Protein OPG091 (OPG091) in Vaccinia virus

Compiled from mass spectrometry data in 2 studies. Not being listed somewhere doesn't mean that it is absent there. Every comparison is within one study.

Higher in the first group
- vaccinia virus 8 h vs 18 h mock, in human HFFF-TERT fibroblasts: 4.6x (n=3)
- vaccinia virus 12 h vs 18 h mock, in human HFFF-TERT fibroblasts: 10x (n=3)
- vaccinia virus 18 h vs 18 h mock, in human HFFF-TERT fibroblasts: 13x (n=3)
- vvDD-IL15 vaccinia virus infection vs mock, in human PANC-1 pancreatic carcinoma cells: 3.9x (n=4)
- vvDD-IL2 vaccinia virus infection vs mock, in human PANC-1 pancreatic carcinoma cells: 3.4x (n=4)

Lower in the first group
- MG132 (from 2 h after infection) vs no MG132, in vaccinia virus infection at 12 h, in human HFFF-TERT fibroblasts: 3.1x (n=3)